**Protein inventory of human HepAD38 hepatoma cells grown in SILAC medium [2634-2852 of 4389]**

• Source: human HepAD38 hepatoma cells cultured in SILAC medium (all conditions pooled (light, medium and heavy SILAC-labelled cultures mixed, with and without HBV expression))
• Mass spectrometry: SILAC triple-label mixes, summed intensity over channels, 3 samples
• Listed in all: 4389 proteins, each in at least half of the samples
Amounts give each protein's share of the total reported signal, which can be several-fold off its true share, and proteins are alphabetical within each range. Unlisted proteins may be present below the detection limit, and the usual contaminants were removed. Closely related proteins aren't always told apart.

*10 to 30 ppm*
• ATP-binding cassette sub-family F member 3 (ABCF3) [Q9NUQ8]
• Activator of basal transcription 1 (ABT1) [Q9ULW3]
• Acyl-CoA dehydrogenase family member 10 (ACAD10) [Q6JQN1]
• Adipose-secreted signaling protein (ADISSP) [Q9GZN8]
• Dolichyl-phosphate beta-glucosyltransferase (ALG5) [Q9Y673]
• AP-2 complex subunit sigma (AP2S1) [P53680]
• Methylthioribulose-1-phosphate dehydratase (APIP) [Q96GX9]
• DCC-interacting protein 13-alpha (APPL1) [Q9UKG1]
• ADP-ribosylation factor GTPase-activating protein 2 (ARFGAP2) [Q8N6H7]
• ADP-ribosylation factor GTPase-activating protein 3 (ARFGAP3) [Q9NP61]
• Probable bifunctional dTTP/UTP pyrophosphatase/methyltransferase protein (ASMTL) [O95671]
• Plasma membrane calcium-transporting ATPase 4 (ATP2B4) [P23634]
• Galactosylgalactosylxylosylprotein 3-beta-glucuronosyltransferase 3 (B3GAT3) [O94766]
• Branched-chain alpha-ketoacid dehydrogenase kinase (BCKDK) [O14874]
• Bcl-2-like protein 1 (BCL2L1) [Q07817]
• Dehydrogenase/reductase SDR family member 6 (BDH2) [Q9BUT1]
• UPF0696 protein C11orf68 (C11orf68) [Q9H3H3]
• Uncharacterized protein C2orf72 (C2orf72) [A6NCS6]
• Caspase-7 (CASP7) [P55210]
• Core-binding factor subunit beta (CBFB) [Q13951]
• Coiled-coil domain-containing protein 86 (CCDC86) [Q9H6F5]
• Cell division cycle protein 27 homolog (CDC27) [P30260]
• Cyclin-dependent kinase 2 (CDK2) [P24941]
• CDKN2A-interacting protein (CDKN2AIP) [Q9NXV6]
• Cysteine dioxygenase type 1 (CDO1) [Q16878]
• Cell surface hyaluronidase CEMIP2 (CEMIP2) [Q9UHN6]
• Complement factor B (CFB) [P00751]
• Serine/threonine-protein kinase Chk2 (CHEK2) [O96017]
• Charged multivesicular body protein 5 (CHMP5) [Q9NZZ3]
• Chloride channel CLIC-like protein 1 (CLCC1) [Q96S66]
• Claudin-6 (CLDN6/CLDN4/CLDN9/…) [P56747]
• N-acylneuraminate cytidylyltransferase (CMAS) [Q8NFW8]
• Carboxymethylenebutenolidase homolog (CMBL) [Q96DG6]
• COX assembly mitochondrial protein homolog (CMC1) [Q7Z7K0]
• Conserved oligomeric Golgi complex subunit 1 (COG1) [Q8WTW3]
• Conserved oligomeric Golgi complex subunit 5 (COG5) [Q9UP83]
• Heme A synthase COX15 (COX15) [Q7KZN9]
• Spliceosome-associated protein CWC27 homolog (CWC27) [Q6UX04]
• Aromatic-L-amino-acid decarboxylase (DDC) [P20711]
• Probable ATP-dependent RNA helicase DDX41 (DDX41) [Q9UJV9]
• ATP-dependent RNA helicase DDX55 (DDX55) [Q8NHQ9]
• Dihydrofolate reductase (DHFR) [P00374]
• ATP-dependent DNA/RNA helicase DHX36 (DHX36) [Q9H2U1]
• Dimethyladenosine transferase (DIMT1) [Q9UNQ2]
• ATP synthase subunit s, mitochondrial (DMAC2L) [Q99766]
• Dystrophin (DMD) [P11532]
• DnaJ homolog subfamily C member 13 (DNAJC13) [O75165]
• DNA (cytosine-5)-methyltransferase 1 (DNMT1) [P26358]
• tRNA-dihydrouridine(47) synthase [NAD(P)(+)]-like (DUS3L) [Q96G46]
• EH domain-containing protein 4 (EHD4) [Q9H223]
• Band 4.1-like protein 1 (EPB41L1) [Q9H4G0]
• Bifunctional epoxide hydrolase 2 (EPHX2) [P34913]
• General transcription and DNA repair factor IIH helicase subunit XPD (ERCC2) [P18074]
• Electron transfer flavoprotein-ubiquinone oxidoreductase, mitochondrial (ETFDH) [Q16134]
• Exocyst complex component 2 (EXOC2) [Q96KP1]
• Exocyst complex component 4 (EXOC4) [Q96A65]
• Exosome complex component RRP46 (EXOSC5) [Q9NQT4]
• Protein FAM3C (FAM3C) [Q92520]
• Protein FAM50A (FAM50A) [Q14320]
• F-box only protein 38 (FBXO38) [Q6PIJ6]
• Fibronectin type-III domain-containing protein 3A (FNDC3A) [Q9Y2H6]
• N-acetylgalactosamine kinase (GALK2) [Q01415]
• Transcriptional repressor p66-alpha (GATAD2A) [Q86YP4]
• Lysosomal acid glucosylceramidase (GBA1) [P04062]
• Gem-associated protein 4 (GEMIN4) [P57678]
• Cytokine-like nuclear factor N-PAC (GLYR1) [Q49A26]
• Guanine nucleotide-binding protein-like 1 (GNL1) [P36915]
• Glutathione peroxidase 2 (GPX2) [P18283]
• Growth factor receptor-bound protein 7 (GRB7) [Q14451]
• General transcription factor IIE subunit 1 (GTF2E1) [P29083]
• 5-taurinomethyluridine-[tRNA] synthase subunit GTPB3, mitochondrial (GTPBP3) [Q969Y2]
• Beta-glucuronidase (GUSB) [P08236]
• Glycogenin-1 (GYG1) [P46976]
• 3-hydroxyanthranilate 3,4-dioxygenase (HAAO) [P46952]
• Holocytochrome c-type synthase (HCCS) [P53701]
• 5'-deoxynucleotidase HDDC2 (HDDC2) [Q7Z4H3]
• Guanosine-3',5'-bis(diphosphate) 3'-pyrophosphohydrolase MESH1 (HDDC3) [Q8N4P3]
• HEAT repeat-containing protein 5A (HEATR5A) [Q86XA9]
• 17S U2 SnRNP complex component HTATSF1 (HTATSF1) [O43719]
• Integrator complex subunit 2 (INTS2) [Q9H0H0]
• E3 ubiquitin-protein ligase Itchy homolog (ITCH) [Q96J02]
• Protein IWS1 homolog (IWS1) [Q96ST2]
• Protein jagunal homolog 1 (JAGN1) [Q8N5M9]
• Lysine-specific demethylase 3A (KDM3A) [Q9Y4C1]
• Uncharacterized protein KIAA2013 (KIAA2013) [Q8IYS2]
• Importin subunit alpha-5 (KPNA1) [P52294]
• Protein KRI1 homolog (KRI1) [Q8N9T8]
• Endoribonuclease LACTB2 (LACTB2) [Q53H82]
• Ladinin-1 (LAD1) [O00515]
• Ragulator complex protein LAMTOR1 (LAMTOR1) [Q6IAA8]
• Lysocardiolipin acyltransferase 1 (LCLAT1) [Q6UWP7]
• VIP36-like protein (LMAN2L) [Q9H0V9]
• Lipase maturation factor 2 (LMF2) [Q9BU23]
• Leucine-rich repeat and WD repeat-containing protein 1 (LRWD1) [Q9UFC0]
• Protein LSM12 (LSM12) [Q3MHD2]
• Lysophospholipase-like protein 1 (LYPLAL1) [Q5VWZ2]
• Mitochondrial assembly of ribosomal large subunit protein 1 (MALSU1) [Q96EH3]
• Beta-mannosidase (MANBA) [O00462]
• Dual specificity mitogen-activated protein kinase kinase 3 (MAP2K3) [P46734]
• Methyl-CpG-binding domain protein 3 (MBD3) [O95983]
• Methylmalonyl-CoA epimerase, mitochondrial (MCEE) [Q96PE7]
• Mini-chromosome maintenance complex-binding protein (MCMBP) [Q9BTE3]
• Ribosome assembly protein METTL17, mitochondrial (METTL17) [Q9H7H0]
• Mitochondrial fission factor (MFF) [Q9GZY8]
• Alpha-1,3-mannosyl-glycoprotein 2-beta-N-acetylglucosaminyltransferase (MGAT1) [P26572]
• Migration and invasion enhancer 1 (MIEN1) [Q9BRT3]
• Adenylyltransferase and sulfurtransferase MOCS3 (MOCS3) [O95396]
• Methylthioribose-1-phosphate isomerase (MRI1) [Q9BV20]
• Large ribosomal subunit protein bL27m (MRPL27) [Q9P0M9]
• Large ribosomal subunit protein mL55 (MRPL55) [Q7Z7F7]
• Small ribosomal subunit protein uS10m (MRPS10) [P82664]
• Small ribosomal subunit protein uS17m (MRPS17) [Q9Y2R5]
• Small ribosomal subunit protein bS21m (MRPS21) [P82921]
• Large ribosomal subunit protein mL65 (MRPS30) [Q9NP92]
• NADH-ubiquinone oxidoreductase chain 1 (MT-ND1) [P03886]
• NADH-ubiquinone oxidoreductase chain 5 (MT-ND5) [P03915]
• Metastasis-associated protein MTA3 (MTA3) [Q9BTC8]
• Unconventional myosin-Ie (MYO1E) [Q12965]
• Alpha-N-acetylgalactosaminidase (NAGA) [P17050]
• N-acetyl-D-glucosamine kinase (NAGK) [Q9UJ70]
• Condensin complex subunit 3 (NCAPG) [Q9BPX3]
• Protein arginine methyltransferase NDUFAF7, mitochondrial (NDUFAF7) [Q7L592]
• NADH dehydrogenase [ubiquinone] iron-sulfur protein 4, mitochondrial (NDUFS4) [O43181]
• Negative elongation factor E (NELFE) [P18615]
• Polynucleotide 5'-hydroxyl-kinase NOL9 (NOL9) [Q5SY16]
• Nardilysin (NRDC) [O43847]
• 28S rRNA (cytosine-C(5))-methyltransferase (NSUN5) [Q96P11]
• 5'(3')-deoxyribonucleotidase, cytosolic type (NT5C) [Q8TCD5]
• N-terminal Xaa-Pro-Lys N-methyltransferase 1 (NTMT1) [Q9BV86]
• Cancer-related nucleoside-triphosphatase (NTPCR) [Q9BSD7]
• Nucleoporin Nup37 (NUP37) [Q8NFH4]
• Occludin (OCLN) [Q16625]
• Optic atrophy 3 protein (OPA3) [Q9H6K4]
• Origin recognition complex subunit 3 (ORC3) [Q9UBD5]
• Polyadenylate-binding protein-interacting protein 1 (PAIP1) [Q9H074]
• PRKC apoptosis WT1 regulator protein (PAWR) [Q96IZ0]
• PDZ domain-containing protein 11 (PDZD11) [Q5EBL8]
• Protein pelota homolog (PELO) [Q9BRX2]
• Phosphorylase b kinase regulatory subunit beta (PHKB) [Q93100]
• Serine/threonine-protein kinase PLK1 (PLK1) [P53350]
• Bifunctional polynucleotide phosphatase/kinase (PNKP) [Q96T60]
• DNA polymerase delta catalytic subunit (POLD1) [P28340]
• DNA polymerase epsilon subunit 3 (POLE3) [Q9NRF9]
• DNA-directed RNA polymerase II subunit RPB4 (POLR2D) [O15514]
• POU domain, class 2, transcription factor 1 (POU2F1) [P14859]
• Peptidyl-prolyl cis-trans isomerase G (PPIG) [Q13427]
• Peptidyl-prolyl cis-trans isomerase H (PPIH) [O43447]
• Serine/threonine-protein phosphatase 6 regulatory subunit 2 (PPP6R2) [O75170]
• Serine/threonine-protein phosphatase 6 regulatory subunit 3 (PPP6R3) [Q5H9R7]
• Serine/threonine-protein kinase PRP4 homolog (PRP4K) [Q13523]
• Pre-mRNA-splicing factor 38A (PRPF38A) [Q8NAV1]
• Ribose-phosphate pyrophosphokinase 1 (PRPS1) [P60891]
• Proteasome subunit beta type-8 (PSMB8) [P28062]
• 26S proteasome non-ATPase regulatory subunit 9 (PSMD9) [O00233]
• Phosphatidylserine synthase 1 (PTDSS1) [P48651]
• Receptor-type tyrosine-protein phosphatase F (PTPRF) [P10586]
• Pumilio homolog 1 (PUM1) [Q14671]
• Ras-related protein Rab-5A (RAB5A) [P20339]
• Ras-related protein Rab-5B (RAB5B) [P61020]
• Probable RNA-binding protein 19 (RBM19) [Q9Y4C8]
• Reticulophagy regulator 2 (RETREG2) [Q8NC44]
• E3 ubiquitin-protein ligase RNF213 (RNF213) [Q63HN8]
• E3 ubiquitin-protein ligase RNF31 (RNF31) [Q96EP0]
• Replication termination factor 2 (RTF2) [Q9BY42]
• Protein S100-A13 (S100A13) [Q99584]
• Protein S100-A6 (S100A6) [P06703]
• Protein SCO1 homolog, mitochondrial (SCO1) [O75880]
• Succinate dehydrogenase [ubiquinone] cytochrome b small subunit, mitochondrial (SDHD) [O14521]
• Epimerase family protein SDR39U1 (SDR39U1) [Q9NRG7]
• Protein transport protein Sec24B (SEC24B) [O95487]
• Septin-10 (SEPTIN10) [Q9P0V9]
• Equilibrative nucleoside transporter 1 (SLC29A1) [Q99808]
• Zinc transporter 7 (SLC30A7) [Q8NEW0]
• Acetyl-coenzyme A transporter 1 (SLC33A1) [O00400]
• Adenosine 3'-phospho 5'-phosphosulfate transporter 1 (SLC35B2) [Q8TB61]
• Solute carrier family 38 member 10 (SLC38A10) [Q9HBR0]
• Sodium bicarbonate cotransporter 3 (SLC4A7) [Q9Y6M7]
• Sodium- and chloride-dependent creatine transporter 1 (SLC6A8) [P48029]
• Cyclic GMP-AMP phosphodiesterase SMPDL3A (SMPDL3A) [Q92484]
• Protein-lysine N-trimethyltransferase SMYD5 (SMYD5) [Q6GMV2]
• Beta-2-syntrophin (SNTB2) [Q13425]
• Sterol O-acyltransferase 1 (SOAT1) [P35610]
• Nuclear autoantigen Sp-100 (SP100) [P23497]
• Mitochondrial inner membrane m-AAA protease component paraplegin (SPG7) [Q9UQ90]
• Signal transducer and activator of transcription 5B (STAT5B/STAT5A) [P51692]
• Starch-binding domain-containing protein 1 (STBD1) [O95210]
• Syntaxin-5 (STX5) [Q13190]
• Sin3 histone deacetylase corepressor complex component SDS3 (SUDS3) [Q9H7L9]
• ATP-dependent RNA helicase SUPV3L1, mitochondrial (SUPV3L1) [Q8IYB8]
• Nesprin-3 (SYNE3) [Q6ZMZ3]
• Synaptojanin-2-binding protein (SYNJ2BP) [P57105]
• Tax1-binding protein 3 (TAX1BP3) [O14907]
• TBC1 domain family member 13 (TBC1D13) [Q9NVG8]
• F-box-like/WD repeat-containing protein TBL1XR1 (TBL1XR1) [Q9BZK7]
• TATA-box-binding protein (TBP/TBPL2) [P20226]
• Telomeric repeat-binding factor 2-interacting protein 1 (TERF2IP) [Q9NYB0]
• Cytotoxic granule associated RNA binding protein TIA1 (TIA1) [P31483]
• Mitochondrial import inner membrane translocase subunit Tim29 (TIMM29) [Q9BSF4]
• Complex I assembly factor TIMMDC1, mitochondrial (TIMMDC1) [Q9NPL8]
• Translation machinery-associated protein 16 (TMA16) [Q96EY4]
• Voltage-gated monoatomic cation channel TMEM109 (TMEM109) [Q9BVC6]
• Transmembrane protein 70, mitochondrial (TMEM70) [Q9BUB7]
• Trafficking protein particle complex subunit 3 (TRAPPC3) [O43617]
• Trafficking protein particle complex subunit 6B (TRAPPC6B) [Q86SZ2]
• Transcription intermediary factor 1-alpha (TRIM24) [O15164]
• Zinc finger protein RFP (TRIM27) [P14373]
• E3 ubiquitin-protein ligase TRIM33 (TRIM33) [Q9UPN9]
• tRNA (adenine(58)-N(1))-methyltransferase catalytic subunit TRMT61A (TRMT61A) [Q96FX7]
• Tumor susceptibility gene 101 protein (TSG101) [Q99816]
• Ubiquinol-cytochrome c reductase complex assembly factor 2 (UQCC2) [Q9BRT2]
• Nucleolar pre-ribosomal-associated protein 1 (URB1) [O60287]
• Protein virilizer homolog (VIRMA) [Q69YN4]
• Vacuolar protein sorting-associated protein 53 homolog (VPS53) [Q5VIR6]
• WD repeat-containing protein 46 (WDR46) [O15213]
• Tyrosine-protein kinase Yes (YES1) [P07947]
• Protein YIPF5 (YIPF5) [Q969M3]
• YTH domain-containing protein 1 (YTHDC1) [Q96MU7]
• Zinc finger CCCH domain-containing protein 11A (ZC3H11A) [O75152]
• MYND-type zinc finger-containing chromatin reader ZMYND8 (ZMYND8) [Q9ULU4]